**Deoxyribose**

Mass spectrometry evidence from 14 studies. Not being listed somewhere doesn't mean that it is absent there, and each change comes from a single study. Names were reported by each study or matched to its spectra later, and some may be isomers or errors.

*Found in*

feces (Homo sapiens); 3 studies
blood serum (Homo sapiens); 2 studies
HOG cells (Homo sapiens); 1 study
neutrophils (Homo sapiens); 1 study
kidney cortex (Mus musculus); 1 study
liver (Mus musculus); 1 study
kidney (Mus musculus); 1 study
extensor digitorum longus muscle (Mus musculus); 1 study
soleus muscle (Mus musculus); 1 study
adult female worms (Schistosoma mansoni); 1 study
cultured cells (Trypanosoma brucei brucei); 1 study

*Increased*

MIPS15 (1 µM, 5 h) vs DMSO [cultured bloodstream-form Trypanosoma brucei brucei strain 427 cells]: 2.7× (n=4)
BAY 2402234 vs DMSO, in empty-vector cells [human HOG oligodendroglioma cells expressing empty vector]: 3× (n=8)
BAY 2402234 vs DMSO, in IDH1 R132H cells [human HOG oligodendroglioma cells expressing IDH1 R132H]: 1.9× (n=8)
ndufs2-/- vs wild type [whole 7-day-old zebrafish larvae]: quantified only in ndufs2 mutant (n=3)